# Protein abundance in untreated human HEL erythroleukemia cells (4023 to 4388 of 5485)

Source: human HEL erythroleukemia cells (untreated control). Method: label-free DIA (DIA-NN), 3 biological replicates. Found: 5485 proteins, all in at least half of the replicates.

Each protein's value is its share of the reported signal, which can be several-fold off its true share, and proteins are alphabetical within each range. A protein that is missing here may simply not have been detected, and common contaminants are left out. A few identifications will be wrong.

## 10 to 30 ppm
* AAMDC – Mth938 domain-containing protein
* ACAD8 – Isobutyryl-CoA dehydrogenase, mitochondrial
* ACADSB – Short/branched chain specific acyl-CoA dehydrogenase, mitochondrial
* ACBD5 – Acyl-CoA-binding domain-containing protein 5
* ACSF2 – Medium-chain acyl-CoA ligase ACSF2, mitochondrial
* ACSL5 – Long-chain-fatty-acid--CoA ligase 5
* ACTMAP – Actin maturation protease
* ACTR8 – Actin-related protein 8
* ADO – 2-aminoethanethiol dioxygenase
* AFF4 – AF4/FMR2 family member 4
* AGAP1 – Arf-GAP with GTPase, ANK repeat and PH domain-containing protein 1
* ALDH6A1 – Methylmalonate-semialdehyde/malonate-semialdehyde dehydrogenase [acylating], mitochondrial
* AMDHD2 – N-acetylglucosamine-6-phosphate deacetylase
* AMY2A/AMY1B/AMY1C/… – Pancreatic alpha-amylase
* ANAPC16 – Anaphase-promoting complex subunit 16
* ANAPC2 – Anaphase-promoting complex subunit 2
* ANKS1A – Ankyrin repeat and SAM domain-containing protein 1A
* APPL1 – DCC-interacting protein 13-alpha
* ARFGAP3 – ADP-ribosylation factor GTPase-activating protein 3
* ARHGAP22 – Rho GTPase-activating protein 22
* ARHGAP9 – Rho GTPase-activating protein 9
* ARID1B – AT-rich interactive domain-containing protein 1B
* ARID3A – AT-rich interactive domain-containing protein 3A
* ARMCX3 – Armadillo repeat-containing X-linked protein 3
* ASL – Argininosuccinate lyase
* ASS1 – Argininosuccinate synthase
* ATG7 – Ubiquitin-like modifier-activating enzyme ATG7
* ATM – Serine-protein kinase ATM
* AUH – Methylglutaconyl-CoA hydratase, mitochondrial
* BLM – RecQ-like DNA helicase BLM
* BOD1L1 – Biorientation of chromosomes in cell division protein 1-like 1
* BPTF – Nucleosome-remodeling factor subunit BPTF
* BRCC3 – Lys-63-specific deubiquitinase BRCC36
* BRD3 – Bromodomain-containing protein 3
* BRPF1 – Peregrin
* BUB1B – Mitotic checkpoint serine/threonine-protein kinase BUB1 beta
* BUD13 – BUD13 homolog
* C15orf39 – Uncharacterized protein C15orf39
* C2CD2L – Phospholipid transfer protein C2CD2L
* C2CD5 – C2 domain-containing protein 5
* C5orf22 – UPF0489 protein C5orf22
* CAMK1 – Calcium/calmodulin-dependent protein kinase type 1
* CAMK2G – Calcium/calmodulin-dependent protein kinase type II subunit gamma
* CARM1 – Histone-arginine methyltransferase CARM1
* CBX8 – Chromobox protein homolog 8
* CCDC127 – Coiled-coil domain-containing protein 127
* CCNT1 – Cyclin-T1
* CD74-Ntrk1 – Tyrosine-protein kinase receptor
* CDC23 – Cell division cycle protein 23 homolog
* CDK13 – Cyclin-dependent kinase 13
* CENPC – Centromere protein C
* CENPF – Centromere protein F
* CENPV – Centromere protein V
* CEP131 – Centrosomal protein of 131 kDa
* CEP44 – Centrosomal protein of 44 kDa
* CHAC2 – Glutathione-specific gamma-glutamylcyclotransferase 2
* CIP2A – Protein CIP2A
* CISD3 – CDGSH iron-sulfur domain-containing protein 3, mitochondrial
* CIZ1 – Cip1-interacting zinc finger protein
* CLASRP – CLK4-associating serine/arginine rich protein
* CLIP1 – CAP-Gly domain-containing linker protein 1
* CLIP2 – CAP-Gly domain-containing linker protein 2
* CLYBL – Citramalyl-CoA lyase, mitochondrial
* CNOT4 – CCR4-NOT transcription complex subunit 4
* COBLL1 – Cordon-bleu protein-like 1
* COG8 – Conserved oligomeric Golgi complex subunit 8
* COL6A1 – Collagen alpha-1(VI) chain
* COMMD1 – COMM domain-containing protein 1
* COMMD7 – COMM domain-containing protein 7
* CPQ – Carboxypeptidase Q
* CRNKL1 – Crooked neck-like protein 1
* CTH – Cystathionine gamma-lyase
* CTNNA1 – Catenin alpha-1
* CUEDC2 – CUE domain-containing protein 2
* CUX1 – Homeobox protein cut-like 1
* CWC27 – Spliceosome-associated protein CWC27 homolog
* CWF19L2 – CWF19-like protein 2
* CYB5B – Cytochrome b5 type B
* CYB5R4 – Cytochrome b5 reductase 4
* CYP2S1 – Cytochrome P450 2S1
* CYP4V2 – Cytochrome P450 4V2
* DECR2 – Peroxisomal 2,4-dienoyl-CoA reductase [(3E)-enoyl-CoA-producing]
* DGCR8 – Microprocessor complex subunit DGCR8
* DHRS11 – Dehydrogenase/reductase SDR family member 11
* DHRS4 – Dehydrogenase/reductase SDR family member 4
* DHTKD1 – 2-oxoadipate dehydrogenase complex component E1
* DHX38 – Pre-mRNA-splicing factor ATP-dependent RNA helicase PRP16
* DNAJC10 – DnaJ homolog subfamily C member 10
* DOCK11 – Dedicator of cytokinesis protein 11
* DOK1 – Docking protein 1
* DOK3 – Docking protein 3
* DPF3 – Zinc finger protein DPF3
* DPH2 – 2-(3-amino-3-carboxypropyl)histidine synthase subunit 2
* DSN1 – Kinetochore-associated protein DSN1 homolog
* EARS2 – Nondiscriminating glutamyl-tRNA synthetase EARS2, mitochondrial
* ECSIT – Evolutionarily conserved signaling intermediate in Toll pathway, mitochondrial
* EEFSEC – Selenocysteine-specific elongation factor
* EFL1 – Elongation factor-like GTPase 1
* EHBP1L1 – EH domain-binding protein 1-like protein 1
* EHMT2 – Histone-lysine N-methyltransferase EHMT2
* EIF2AK3 – Eukaryotic translation initiation factor 2-alpha kinase 3
* ELP2 – Elongator complex protein 2
* ELP5 – Elongator complex protein 5
* ERCC1 – DNA excision repair protein ERCC-1
* ERCC2 – General transcription and DNA repair factor IIH helicase subunit XPD
* ERCC3 – General transcription and DNA repair factor IIH helicase/translocase subunit XPB
* ERLEC1 – Endoplasmic reticulum lectin 1
* ERVK3-1 – Endogenous retrovirus group K3 member 1
* EXOC2 – Exocyst complex component 2
* EXOC5 – Exocyst complex component 5
* EXOC8 – Exocyst complex component 8
* F11R – Junctional adhesion molecule A
* F13A1 – Coagulation factor XIII A chain
* F2R – Proteinase-activated receptor 1
* FAM114A2 – Protein FAM114A2
* FAM117A – Protein FAM117A
* FAM120B – Constitutive coactivator of peroxisome proliferator-activated receptor gamma
* FAM210A – Protein FAM210A
* FAM241A – Uncharacterized protein FAM241A
* FAM76B – Protein FAM76B
* FBN1 – Fibrillin-1
* FBXO4 – F-box only protein 4
* FERMT2 – Fermitin family homolog 2
* FLAD1 – FAD synthase
* FNBP1L – Formin-binding protein 1-like
* FSD1 – Fibronectin type III and SPRY domain-containing protein 1
* FTO – Alpha-ketoglutarate-dependent dioxygenase FTO
* FUCA1 – Tissue alpha-L-fucosidase
* GATA2 – Endothelial transcription factor GATA-2
* GATD1 – Glutamine amidotransferase-like class 1 domain-containing protein 1
* GBP1 – Guanylate-binding protein 1
* GCFC2 – Intron Large complex component GCFC2
* GGA1 – ADP-ribosylation factor-binding protein GGA1
* GGCX – Vitamin K-dependent gamma-carboxylase
* GGPS1 – Geranylgeranyl pyrophosphate synthase
* GIPC1 – PDZ domain-containing protein GIPC1
* GLA – Alpha-galactosidase A
* GMPPA – Mannose-1-phosphate guanylyltransferase regulatory subunit alpha
* GOLGA8N – Golgin subfamily A member 8N
* GOLM1 – Golgi membrane protein 1
* GOLT1B – Vesicle transport protein GOT1B
* GPATCH11 – G patch domain-containing protein 11
* GPN1 – GPN-loop GTPase 1
* GRB10 – Growth factor receptor-bound protein 10
* GSK3A – Glycogen synthase kinase-3 alpha
* GTF2H2/GTF2H2C – General transcription factor IIH subunit 2
* GTPBP2 – GTP-binding protein 2
* GULP1 – PTB domain-containing engulfment adapter protein 1
* HAUS2 – HAUS augmin-like complex subunit 2
* HAUS4 – HAUS augmin-like complex subunit 4
* HAUS5 – HAUS augmin-like complex subunit 5
* HAUS7 – HAUS augmin-like complex subunit 7
* HAUS8 – HAUS augmin-like complex subunit 8
* HEXA – Beta-hexosaminidase subunit alpha
* HGFAC – Hepatocyte growth factor activator serine protease
* HMCES – Abasic site processing protein HMCES
* HMMR – Hyaluronan mediated motility receptor
* HOXB9 – Homeobox protein Hox-B9
* HPSE – Heparanase
* IFI30 – Gamma-interferon-inducible lysosomal thiol reductase
* IL1RAP – Interleukin-1 receptor accessory protein
* INCENP – Inner centromere protein
* INPP1 – Inositol polyphosphate 1-phosphatase
* INPP5B – Type II inositol 1,4,5-trisphosphate 5-phosphatase
* INTS5 – Integrator complex subunit 5
* INTS7 – Integrator complex subunit 7
* IPO13 – Importin-13
* IRF2 – Interferon regulatory factor 2
* KCTD10 – BTB/POZ domain-containing adapter for CUL3-mediated RhoA degradation protein 3
* KDM4A – Lysine-specific demethylase 4A
* KLHDC8B – Kelch domain-containing protein 8B
* KLKB1 – Plasma kallikrein
* KMT2A – Histone-lysine N-methyltransferase 2A
* L3MBTL3 – Lethal(3)malignant brain tumor-like protein 3
* LACTB2 – Endoribonuclease LACTB2
* LIG4 – DNA ligase 4
* LIPA – Lysosomal acid lipase/cholesteryl ester hydrolase
* LRRC75A – Leucine-rich repeat-containing protein 75A
* MAEA – E3 ubiquitin-protein transferase MAEA
* MAP3K4 – Mitogen-activated protein kinase kinase kinase 4
* MARK3 – MAP/microtubule affinity-regulating kinase 3
* MBOAT2 – Membrane-bound glycerophospholipid O-acyltransferase 2
* MED15 – Mediator of RNA polymerase II transcription subunit 15
* MED20 – Mediator of RNA polymerase II transcription subunit 20
* MED23 – Mediator of RNA polymerase II transcription subunit 23
* MED27 – Mediator of RNA polymerase II transcription subunit 27
* MED29 – Mediator of RNA polymerase II transcription subunit 29
* MED4 – Mediator of RNA polymerase II transcription subunit 4
* MED8 – Mediator of RNA polymerase II transcription subunit 8
* METTL5 – rRNA N(6)-adenosine-methyltransferase METTL5
* MFGE8 – Lactadherin
* MGA – MAX gene-associated protein
* MGAT4B – Alpha-1,3-mannosyl-glycoprotein 4-beta-N-acetylglucosaminyltransferase B
* MICALL2 – MICAL-like protein 2
* MMGT1 – ER membrane protein complex subunit 5
* MMP14 – Matrix metalloproteinase-14
* MMUT – Methylmalonyl-CoA mutase, mitochondrial
* MPDU1 – Mannose-P-dolichol utilization defect 1 protein
* MPG – DNA-3-methyladenine glycosylase
* MPRIP – Myosin phosphatase Rho-interacting protein
* MRGBP – MRG/MORF4L-binding protein
* MRPL14 – Large ribosomal subunit protein uL14m
* MRPL20 – Large ribosomal subunit protein bL20m
* MRPL27 – Large ribosomal subunit protein bL27m
* MRPL49 – Large ribosomal subunit protein mL49
* MRPL55 – Large ribosomal subunit protein mL55
* MRPS33 – Small ribosomal subunit protein mS33
* MSTO1 – Protein misato homolog 1
* MT1F – Metallothionein-1F
* MVD – Diphosphomevalonate decarboxylase
* MYCBP2 – E3 ubiquitin-protein ligase MYCBP2
* MYL6B – Myosin light chain 6B
* NAB1 – NGFI-A-binding protein 1
* NCAPD3 – Condensin-2 complex subunit D3
* NDUFAF1 – Complex I intermediate-associated protein 30, mitochondrial
* NEMP1 – Nuclear envelope integral membrane protein 1
* NEO1 – Neogenin
* NES – Nestin
* NFKBIB – NF-kappa-B inhibitor beta
* NGLY1 – Peptide-N(4)-(N-acetyl-beta-glucosaminyl)asparagine amidase
* NLRP2 – NACHT, LRR and PYD domains-containing protein 2
* NME6 – Nucleoside diphosphate kinase 6
* NME7 – Nucleoside diphosphate kinase homolog 7
* NOL9 – Polynucleotide 5'-hydroxyl-kinase NOL9
* NRF1 – Nuclear respiratory factor 1
* NSD2 – Histone-lysine N-methyltransferase NSD2
* NSMCE4A – Non-structural maintenance of chromosomes element 4 homolog A
* NTMT1 – N-terminal Xaa-Pro-Lys N-methyltransferase 1
* NUDT8 – Mitochondrial coenzyme A diphosphatase NUDT8
* OPTN – Optineurin
* ORC1 – Origin recognition complex subunit 1
* ORC2 – Origin recognition complex subunit 2
* ORC6 – Origin recognition complex subunit 6
* OTULIN – Ubiquitin thioesterase otulin
* P3H3 – Prolyl 3-hydroxylase 3
* P3H4 – Endoplasmic reticulum protein SC65
* PARL – Presenilin-associated rhomboid-like protein, mitochondrial
* PATL1 – Protein PAT1 homolog 1
* PDE3A – cGMP-inhibited 3',5'-cyclic phosphodiesterase 3A
* PEA15 – Astrocytic phosphoprotein PEA-15
* PHC3 – Polyhomeotic-like protein 3
* PHF14 – PHD finger protein 14
* PIK3AP1 – Phosphoinositide 3-kinase adapter protein 1
* PITPNM1 – Membrane-associated phosphatidylinositol transfer protein 1
* PLCG2 – 1-phosphatidylinositol 4,5-bisphosphate phosphodiesterase gamma-2
* POGLUT1 – Protein O-glucosyltransferase 1
* POLD3 – DNA polymerase delta subunit 3
* POLR3F – DNA-directed RNA polymerase III subunit RPC6
* PPCDC – Phosphopantothenoylcysteine decarboxylase
* PPIP5K2 – Inositol hexakisphosphate and diphosphoinositol-pentakisphosphate kinase 2
* PPOX – Protoporphyrinogen oxidase
* PPP1R14A – Protein phosphatase 1 regulatory subunit 14A
* PPP3CC – Serine/threonine-protein phosphatase 2B catalytic subunit gamma isoform
* PREPL – Prolyl endopeptidase-like
* PRKCQ – Protein kinase C theta type
* PRMT7 – Protein arginine N-methyltransferase 7
* PRPF18 – Pre-mRNA-splicing factor 18
* PRR12 – Proline-rich protein 12
* PRTFDC1 – Phosphoribosyltransferase domain-containing protein 1
* PRUNE1 – Exopolyphosphatase PRUNE1
* PTPMT1 – Phosphatidylglycerophosphatase and protein-tyrosine phosphatase 1
* PYCR3 – Pyrroline-5-carboxylate reductase 3
* RAB11FIP1 – Rab11 family-interacting protein 1
* RAB11FIP5 – Rab11 family-interacting protein 5
* RAI1 – Retinoic acid-induced protein 1
* RALGAPB – Ral GTPase-activating protein subunit beta
* RANBP10 – Ran-binding protein 10
* RAPGEF2 – Rap guanine nucleotide exchange factor 2
* RASGRP2 – RAS guanyl-releasing protein 2
* RCN2 – Reticulocalbin-2
* RECQL5 – ATP-dependent DNA helicase Q5
* REPIN1 – DNA-binding protein REPIN1
* REPS1 – RalBP1-associated Eps domain-containing protein 1
* RETREG3 – Reticulophagy regulator 3
* RFESD – Rieske domain-containing protein
* RICTOR – Rapamycin-insensitive companion of mTOR
* RING1 – E3 ubiquitin-protein ligase RING1
* RLIG1 – RNA ligase 1
* ROBO2 – Roundabout homolog 2
* RPAP1 – RNA polymerase II-associated protein 1
* RREB1 – Ras-responsive element-binding protein 1
* RSL24D1 – Probable ribosome biogenesis protein RLP24
* RSRC1 – Serine/Arginine-related protein 53
* RWDD1 – RWD domain-containing protein 1
* SAG – S-arrestin
* SARG – Specifically androgen-regulated gene protein
* SCARF1 – Scavenger receptor class F member 1
* SCART1 – Scavenger receptor cysteine-rich domain-containing protein SCART1
* SCRN3 – Secernin-3
* SDE2 – Splicing regulator SDE2
* SELENOT – Thioredoxin reductase-like selenoprotein T
* SETMAR – Histone-lysine N-methyltransferase SETMAR
* SFT2D3 – Vesicle transport protein SFT2C
* SHCBP1 – SHC SH2 domain-binding protein 1
* SIN3B – Paired amphipathic helix protein Sin3b
* SIPA1L1 – Signal-induced proliferation-associated 1-like protein 1
* SIRT5 – NAD-dependent protein deacylase sirtuin-5, mitochondrial
* SKA2 – Spindle and kinetochore-associated protein 2
* SLC20A2 – Sodium-dependent phosphate transporter 2
* SLC25A32 – Solute carrier family 25 member 32
* SLC25A37 – Mitoferrin-1
* SLC27A4 – Long-chain fatty acid transport protein 4
* SLC6A6 – Sodium- and chloride-dependent taurine transporter
* SLC7A6OS – Probable RNA polymerase II nuclear localization protein SLC7A6OS
* SMAD2 – Mothers against decapentaplegic homolog 2
* SMARCAD1 – SWI/SNF-related matrix-associated actin-dependent regulator of chromatin subfamily A containing DEAD/H box 1
* SMG9 – Nonsense-mediated mRNA decay factor SMG9
* SMIM12 – Small integral membrane protein 12
* SMTN – Smoothelin
* SORBS3 – Vinexin
* SPRYD4 – SPRY domain-containing protein 4
* SRGAP2 – SLIT-ROBO Rho GTPase-activating protein 2
* SRPK2 – SRSF protein kinase 2
* STAG1 – Cohesin subunit SA-1
* STX18 – Syntaxin-18
* STXBP3 – Syntaxin-binding protein 3
* SYNE3 – Nesprin-3
* SYNJ1 – Synaptojanin-1
* SYNJ2 – Synaptojanin-2
* TAF4 – Transcription initiation factor TFIID subunit 4
* TASOR2 – Protein TASOR 2
* TBC1D4 – TBC1 domain family member 4
* TBK1 – Serine/threonine-protein kinase TBK1
* TDP1 – Tyrosyl-DNA phosphodiesterase 1
* TGFB1I1 – Transforming growth factor beta-1-induced transcript 1 protein
* TGM2 – Protein-glutamine gamma-glutamyltransferase 2
* THADA – tRNA (32-2'-O)-methyltransferase regulator THADA
* TIMMDC1 – Complex I assembly factor TIMMDC1, mitochondrial
* TLK1 – Serine/threonine-protein kinase tousled-like 1
* TMT1A – Thiol S-methyltransferase TMT1A
* TMUB2 – Transmembrane and ubiquitin-like domain-containing protein 2
* TNRC6A – Trinucleotide repeat-containing gene 6A protein
* TPSB2/TPSAB1 – Tryptase beta-2
* TRAF6 – TNF receptor-associated factor 6
* TRAPPC12 – Trafficking protein particle complex subunit 12
* TRIM9 – E3 ubiquitin-protein ligase TRIM9
* TRIP11 – Thyroid receptor-interacting protein 11
* TRIP4 – Activating signal cointegrator 1
* TSPAN14 – Tetraspanin-14
* TSPAN6 – Tetraspanin-6
* TUBGCP2 – Gamma-tubulin complex component 2
* TWSG1 – Twisted gastrulation protein homolog 1
* UBL7 – Ubiquitin-like protein 7
* UBXN4 – UBX domain-containing protein 4
* UNK – RING finger protein unkempt homolog
* USF2 – Upstream stimulatory factor 2
* VASH1 – Tubulinyl-Tyr carboxypeptidase 1
* VIPAS39 – Spermatogenesis-defective protein 39 homolog
* VPS35L – VPS35 endosomal protein-sorting factor-like
* VRK3 – Serine/threonine-protein kinase VRK3
* WAC – WW domain-containing adapter protein with coiled-coil
* WDR6 – tRNA (34-2'-O)-methyltransferase regulator WDR6
* WDR76 – WD repeat-containing protein 76
* WRAP73 – WD repeat-containing protein WRAP73
* WT1 – Wilms tumor protein
* YTHDC2 – 3'-5' RNA helicase YTHDC2
* YTHDF1 – YTH domain-containing family protein 1
* ZC3H4 – Zinc finger CCCH domain-containing protein 4
* ZCCHC3 – Zinc finger CCHC domain-containing protein 3
* ZFPM1 – Zinc finger protein ZFPM1
* ZGPAT – Zinc finger CCCH-type with G patch domain-containing protein
* ZNF24 – Zinc finger protein 24
* ZNF592 – Zinc finger protein 592
* ZNF687 – Zinc finger protein 687
* ZNF813 – Zinc finger protein 813
* ZNHIT6 – Box C/D snoRNA protein 1